DIR20 Dirigent protein 20 in Arabidopsis thaliana

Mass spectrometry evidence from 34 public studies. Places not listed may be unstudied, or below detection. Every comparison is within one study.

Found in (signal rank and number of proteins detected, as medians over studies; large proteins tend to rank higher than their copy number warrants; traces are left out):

root	no. 590 of 5500 (6 studies, 300 to 1100)
seed	no. 810 of 7800 (1 study)
shoot	no. 740 of 5200 (4 studies, 270 to 2300)
rosette	no. 910 of 4600 (2 studies, 800 to 1000)
whole plant	no. 1400 of 5500 (4 studies, 250 to 4400)
seedling	no. 1400 of 4900 (9 studies, middle half 790 to 2100)
cultured cells	no. 1500 of 5100 (2 studies, 1200 to 1900)
leaf	no. 1300 of 3300 (4 studies, 200 to 1700)

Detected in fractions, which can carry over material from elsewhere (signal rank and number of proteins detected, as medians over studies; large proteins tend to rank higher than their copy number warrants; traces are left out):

inflorescence, nuclei-enriched extract	no. 310 of 3200 (1 study)
rosette, apoplast	no. 230 of 820 (1 study)
chloroplasts	no. 670 of 3700 (1 study)

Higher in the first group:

pNHP1 line vs wild type [leaves of 28-day-old Arabidopsis thaliana plants]: 3.3-fold (n=3)
pNHP2 line vs wild type [leaves of 28-day-old Arabidopsis thaliana plants]: 3.1-fold (n=3)
lincomycin vs untreated, in Col-0 [6-day-old Arabidopsis thaliana Col-0 seedlings]: 2.5-fold (n=3)
light-grown vs dark-grown [Arabidopsis thaliana cell suspension cultures]: 1.9-fold (n=4)

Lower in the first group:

10 mM KNO3 vs 1 mM KNO3, in Col-0 wild type [roots of 11-day-old Arabidopsis thaliana seedlings]: 6.8-fold (n=4)

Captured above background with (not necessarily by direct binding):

AtGRP7 RNA bait pull-down vs empty beads [AtGRP7 RNA-bait pull-downs from nuclear protein extract of Arabidopsis thaliana seedlings vs empty-bead pull-downs from nuclear protein extract of Arabidopsis thaliana seedlings]: 2.9-fold (n=4)